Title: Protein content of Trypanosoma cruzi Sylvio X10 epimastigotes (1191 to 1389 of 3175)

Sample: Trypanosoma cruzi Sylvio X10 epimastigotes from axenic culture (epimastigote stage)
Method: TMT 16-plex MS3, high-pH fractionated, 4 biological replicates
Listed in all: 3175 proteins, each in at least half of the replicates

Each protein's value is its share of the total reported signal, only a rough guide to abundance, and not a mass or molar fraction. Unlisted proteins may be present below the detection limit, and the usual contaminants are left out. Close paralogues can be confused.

1191. Tc00.1047053503541.40 – Uncharacterized protein	0.018%
1192. C4B63_336g5 – Putative glutamamyl carboxypeptidase	0.018%
1193. TCDM_08783 – Phosphatidylinositol 4-phosphate 5-kinase	0.018%
1194. C4B63_25g185 – Putative ATP-dependent RNA helicase	0.018%
1195. C4B63_2g553 – BRO1 domain-containing protein	0.018%
1196. C4B63_4g92 – 19S proteasome non-atpase subunit 8	0.018%
1197. C4B63_47g44 – Uncharacterized protein	0.018%
1198. C4B63_12g253 – Putative GTP-binding protein	0.018%
1199. MOQ_008343 – 40S ribosomal protein S2, putative	0.018%
1200. TCDM_03738 – EF-hand domain-containing protein	0.018%
1201. C4B63_396g13 – FYVE-type domain-containing protein	0.018%
1202. C4B63_7g404 – Putative Cytoplasmic dynein 2 heavy chain (DYNC2H1)	0.018%
1203. C3747_9g412 – Nuclear RNA export factor 1/2	0.018%
1204. C4B63_2g779 – Present in the outer mitochondrial membrane proteome 7	0.018%
1205. Tc00.1047053510247.10 – R27-2 protein, putative	0.018%
1206. ECC02_007307 – Letm1 RBD domain-containing protein	0.018%
1207. C4B63_17g45 – Putative kinesin	0.018%
1208. C4B63_220g13 – Peptidyl-prolyl cis-trans isomerase	0.018%
1209. TCDM_04570 – Serine/threonine-protein phosphatase	0.018%
1210. Tc00.1047053508837.74 – Small GTP-binding protein Rab18, putative	0.018%
1211. C4B63_17g103 – Putative kinetoplast polyadenylation/uridylation factor 2	0.018%
1212. C4B63_2g214 – Uncharacterized protein	0.017%
1213. C4B63_2g383 – Putative RNA editing complex protein MP46	0.017%
1214. TCDM_01002 – Serine/threonine protein phosphatase 2A regulatory subunit	0.017%
1215. C4B63_20g226 – Importin N-terminal domain-containing protein	0.017%
1216. C4B63_112g19 – Putative proteasome beta 3 subunit	0.017%
1217. MOQ_005889 – Uncharacterized protein	0.017%
1218. C4B63_19g36 – Uncharacterized protein	0.017%
1219. C3747_384g6 – Protein phosphatase	0.017%
1220. TCDM_01419 – TOG domain-containing protein	0.017%
1221. A0A2S1JL57 – Aldo/keto reductase	0.017%
1222. C4B63_9g1532c – Transmembrane protein	0.017%
1223. CPSF30 – Cleavage polyadenylation specificity factor CPSF30	0.017%
1224. C3747_29g243 – Putative Alpha/beta hydrolase family	0.017%
1225. TCDM_00896 – Enkurin domain-containing protein	0.017%
1226. C3747_14g96 – Uncharacterized protein	0.017%
1227. C4B63_83g84 – Uncharacterized protein	0.017%
1228. C4B63_25g317 – Putative threonine synthase	0.017%
1229. C4B63_17g73 – Protein phosphatase methylesterase 1	0.017%
1230. C3747_1g188 – Non-canonical E2 ubiquitin-conjugating enzyme C-terminal domain-containing protein	0.017%
1231. C4B63_163g28 – Guanine nucleotide-binding protein subunit beta-like protein	0.017%
1232. C4B63_4g322 – Putative tubulin cofactor C domain-containing protein RP2	0.017%
1233. Tc00.1047053503395.50 – 40S ribosomal protein S12	0.017%
1234. C4B63_25g105 – Putative ATP-dependent helicase	0.017%
1235. C3747_19g182 – Ribosome assembly factor mrt4	0.017%
1236. C4B63_150g39 – Putative transportin2-like protein	0.017%
1237. C4B63_20g19 – Uncharacterized protein	0.017%
1238. Tc00.1047053510645.20 – Nuclear transcription factor, putative	0.017%
1239. ECC02_002953 – Uncharacterized protein	0.017%
1240. C4B63_10g515 – Intraflagellar transport protein 27	0.017%
1241. TCDM_13936 – Ribosomal protein L30 ferredoxin-like fold domain-containing protein	0.017%
1242. C3747_21g16 – V-type proton ATPase subunit G	0.017%
1243. C3747_19g72 – Kinetoplast DNA-associated protein	0.017%
1244. TCDM_05074 – Coatomer subunit epsilon	0.017%
1245. Tc00.1047053511277.350 – Tubulin-specific chaperone, putative	0.017%
1246. Tc00.1047053508693.20 – DNA topoisomerase I	0.017%
1247. C4B63_52g35 – RNA uridylyltransferase	0.017%
1248. C4B63_40g130 – CCDC81 HU domain-containing protein	0.017%
1249. C3747_70g574c – Uncharacterized protein	0.017%
1250. ECC02_009752 – Uncharacterized protein	0.017%
1251. C4B63_85g68 – Putative heat shock protein 70 (Hsp70)	0.017%
1252. C3747_235g11 – Putative Cytoplasmic dynein 2 heavy chain (DYNC2H1)	0.017%
1253. TCDM_08178 – Lysine--tRNA ligase	0.017%
1254. TCDM_08446 – Protein disulfide isomerase	0.017%
1255. C3747_81g80 – NLE domain-containing protein	0.017%
1256. C3747_12g40 – AMMECR1 domain-containing protein	0.016%
1257. C4B63_49g685c – snRNP core protein D1	0.016%
1258. C4B63_133g39 – Uncharacterized protein	0.016%
1259. Tc00.1047053508973.50 – Probable eukaryotic initiation factor 4A	0.016%
1260. Tc00.1047053504105.190 – Gamma-soluble NSF attachment protein	0.016%
1261. C4B63_11g98 – TRF-Interacting Factor 2	0.016%
1262. C4B63_233g12 – Putative rRNA processing protein	0.016%
1263. TCDM_01624 – Phosphoribosylpyrophosphate synthetase	0.016%
1264. C3747_44g149 – Ancestral coatomer element 1 Sec16/Sec31 domain-containing protein	0.016%
1265. Tc00.1047053510525.40 – Uncharacterized protein	0.016%
1266. TCDM_01575 – ATP synthase regulation protein NCA2	0.016%
1267. TCDM_08797 – Uncharacterized protein	0.016%
1268. C4B63_2g436 – Present in the outer mitochondrial membrane proteome 11	0.016%
1269. TCDM_00039 – Uncharacterized protein	0.016%
1270. Tc00.1047053511751.22 – Ubiquitin-like domain-containing protein	0.016%
1271. C4B63_21g106 – FLA1-binding protein	0.016%
1272. C4B63_58g59 – CHAT domain-containing protein	0.016%
1273. C4B63_49g71 – Flagellar attachment zone protein 1 conserved domain-containing protein	0.016%
1274. C4B63_101g21 – FYVE-type domain-containing protein	0.016%
1275. C3747_29g255 – Putative Unc104-like kinesin	0.016%
1276. C4B63_14g248 – Protein kinase domain-containing protein	0.016%
1277. C4B63_4g128 – Flagellum attachment zone protein 9	0.016%
1278. ECC02_000533 – Ubiquitin-like domain-containing protein	0.016%
1279. Tc00.1047053508153.760 – Uncharacterized protein	0.016%
1280. C4B63_162g21 – Putative retrotransposon hot spot protein (RHS,)	0.016%
1281. TCDM_00189 – glycerol kinase	0.016%
1282. C4B63_19g135 – Ubiquitin carboxyl-terminal hydrolase	0.016%
1283. C4B63_25g229 – Uncharacterized protein	0.016%
1284. ECC02_004874 – EF-hand domain-containing protein	0.016%
1285. C4B63_90g55 – Putative TPR-repeat protein	0.016%
1286. C4B63_20g41 – RNA helicase	0.016%
1287. C3747_65g65 – Uncharacterized protein	0.016%
1288. C3747_788g8 – Putative heat shock protein 70 (Hsp70)	0.016%
1289. GalE – UDP-glucose 4-epimerase	0.016%
1290. C4B63_44g211 – Mevalonate kinase	0.016%
1291. C4B63_2g569 – BAR domain-containing protein	0.016%
1292. C4B63_29g179 – V-type proton ATPase subunit	0.016%
1293. C3747_1g478 – Frag1/DRAM/Sfk1 family	0.016%
1294. C4B63_27g230 – Uncharacterized protein	0.016%
1295. C4B63_2g1360c – Glycine cleavage system H protein	0.016%
1296. C4B63_462g10 – Putative glutamamyl carboxypeptidase	0.016%
1297. TCDM_01290 – 60S ribosomal export protein NMD3	0.016%
1298. C3747_273g32 – Putative retrotransposon hot spot protein (RHS)	0.016%
1299. C4B63_95g55 – Putative ubiquitin-like protein	0.016%
1300. Tc00.1047053509331.74 – Uncharacterized protein	0.016%
1301. C3747_12g339 – Putative U5 small nuclear ribonucleoprotein component	0.016%
1302. C4B63_81g50 – Putative sec1-like protein	0.016%
1303. C3747_155g13 – Putative aldehyde dehydrogenase	0.016%
1304. Tc00.1047053509213.70 – Ribulose-phosphate 3-epimerase	0.016%
1305. Tc00.1047053509429.100 – PITH domain-containing protein	0.016%
1306. C3747_20g82 – J domain-containing protein	0.016%
1307. C3747_121g20 – Putative heat shock protein Hsp20	0.016%
1308. C4B63_4g469 – C-CAP/cofactor C-like domain-containing protein	0.016%
1309. TCDM_01902 – glutamine--fructose-6-phosphate transaminase (isomerizing)	0.016%
1310. C3747_16g216 – Uncharacterized protein	0.016%
1311. C4B63_9g219 – protein-tyrosine-phosphatase	0.016%
1312. ECC02_000733 – Myosin motor domain-containing protein	0.016%
1313. C4B63_42g192 – N-acetyltransferase B complex (NatB) non catalytic subunit	0.016%
1314. C3747_61g192 – Putative monothiol glutaredoxin	0.016%
1315. TCDM_03645 – Endonuclease/exonuclease/phosphatase domain-containing protein	0.016%
1316. C4B63_21g35 – Putative Ras-related protein RabX1	0.016%
1317. C4B63_95g16 – Uncharacterized protein	0.015%
1318. C4B63_12g294 – Putative intraflagellar transport protein A1	0.015%
1319. C4B63_42g82 – Putative RNA-binding protein	0.015%
1320. TCDM_08875 – Myosin heavy chain	0.015%
1321. Tc00.1047053511857.10 – Leucine-rich repeat protein (LRRP)	0.015%
1322. TCDM_01596 – Cilia- and flagella-associated protein 91	0.015%
1323. C3747_121g64 – Calpain-like cysteine peptidase	0.015%
1324. TCDM_08436 – Peroxisome targeting signal 1 receptor	0.015%
1325. Tc00.1047053508303.4 – E2 ubiquitin-conjugating enzyme	0.015%
1326. TCDM_05642 – Uncharacterized protein	0.015%
1327. C4B63_243g12 – Vta1/callose synthase N-terminal domain-containing protein	0.015%
1328. C4B63_28g47 – Serine/threonine-protein phosphatase 4 regulatory subunit 4	0.015%
1329. TCDM_01635 – Nucleolar GTP-binding protein 1	0.015%
1330. C4B63_31g264 – aspartate carbamoyltransferase	0.015%
1331. C3747_35g55 – Glutathione synthetase	0.015%
1332. C4B63_4g459 – DUF6787 domain-containing protein	0.015%
1333. TCDM_02918 – Dispersed protein family protein 1 (DGF-1)	0.015%
1334. TCDM_10211 – Exonuclease domain-containing protein	0.015%
1335. TCDM_07694 – Uncharacterized protein	0.015%
1336. C4B63_12g313 – Uncharacterized protein	0.015%
1337. C4B63_84g25 – Putative sterol C-24 reductase	0.015%
1338. Tc00.1047053507093.44 – Dynein light chain	0.015%
1339. C4B63_93g71 – Putative soluble N-ethylmaleimide sensitive factor (NSF) attachment protein	0.015%
1340. C3747_37g232 – Putative ras-related protein RAB5B	0.015%
1341. Tc00.1047053510667.120 – galactokinase	0.015%
1342. C4B63_28g80 – Putative DnaJ chaperone protein	0.015%
1343. C4B63_14g103 – AP complex subunit beta	0.015%
1344. TCDM_04138 – Uncharacterized protein	0.015%
1345. TCDM_14514 – RNA polymerase-like protein	0.015%
1346. Tc00.1047053509857.10 – Swiss Army Knife RNA repair protein HAD domain-containing protein	0.015%
1347. Tc00.1047053508851.59 – ATP synthase, putative	0.015%
1348. Tc00.1047053511825.63 – peptidylprolyl isomerase	0.015%
1349. C4B63_24g190 – Importin N-terminal domain-containing protein	0.015%
1350. TCDM_00422 – Syntaxin 5	0.015%
1351. C3747_207g110 – Cystathionine beta-synthase	0.015%
1352. TCDM_04160 – Mitochondrial RNA binding complex 1 subunit	0.015%
1353. C3747_9g249 – Putative glycosomal transporter (GAT3)	0.015%
1354. C4B63_12g209 – Putative 60S ribosomal protein L24	0.015%
1355. C4B63_32g47 – RRM domain-containing protein	0.015%
1356. Tc00.1047053504057.97 – Suppressive immunomodulating factor	0.015%
1357. TCDM_07811 – Large ribosomal subunit protein uL29m	0.015%
1358. TCDM_02209 – Conserved oligomeric Golgi complex subunit 2	0.015%
1359. Tc00.1047053503577.20 – U2 splicing auxiliary factor, putative	0.015%
1360. C4B63_2g442 – Putative Mitochondrial SSU ribosomal protein	0.015%
1361. ECC02_008011 – Cyclic nucleotide-binding domain-containing protein	0.015%
1362. EIF6 – Eukaryotic translation initiation factor 6	0.015%
1363. C3747_45g247 – J domain-containing protein	0.015%
1364. TCDM_00629 – Pumilio	0.015%
1365. C4B63_44g149 – ubiquitinyl hydrolase 1	0.015%
1366. Tc00.1047053506457.10 – Methionine aminopeptidase 2	0.015%
1367. C4B63_102g43 – Hypoxanthine phosphoribosyltransferase	0.015%
1368. C4B63_218g30 – Uncharacterized protein	0.015%
1369. C4B63_26g126 – Putative retrotransposon hot spot (RHS) protein	0.015%
1370. TCDM_10054 – Uncharacterized protein	0.015%
1371. ECC02_008852 – Aminotransferase class I/classII domain-containing protein	0.015%
1372. TCDM_14244 – Poly-zinc finger protein 2	0.015%
1373. C4B63_52g32 – Putative ADP/ATP translocase	0.015%
1374. TCDM_09813 – Trichohyalin-plectin-homology domain-containing protein	0.015%
1375. Tc00.1047053508241.149 – Cystathionine beta-synthase, putative	0.015%
1376. C3747_73g19 – Putative RNA editing complex protein MP18	0.015%
1377. Tc00.1047053508827.70 – 40S ribosomal protein S17, putative	0.015%
1378. C3747_191g46 – Putative transmembrane protein	0.015%
1379. C4B63_45g230 – MPN domain-containing protein	0.015%
1380. C4B63_9g293 – Alpha-MPP	0.015%
1381. TCDM_08397 – Uncharacterized protein	0.015%
1382. TCDM_05557 – ATP-dependent RNA helicase	0.015%
1383. C4B63_7g254 – Nucleoside diphosphate kinase 3	0.015%
1384. C4B63_196g28 – Uncharacterized protein	0.014%
1385. C4B63_18g57 – Abnormal spindle-like microcephaly-associated protein ASH domain-containing protein	0.014%
1386. Tc00.1047053511515.40 – Heat shock 70 kDa protein, mitochondrial, putative	0.014%
1387. C4B63_61g72 – Uncharacterized protein	0.014%
1388. C3747_60g169 – Uncharacterized protein	0.014%
1389. C4B63_10g453 – Putative ABC transporter	0.014%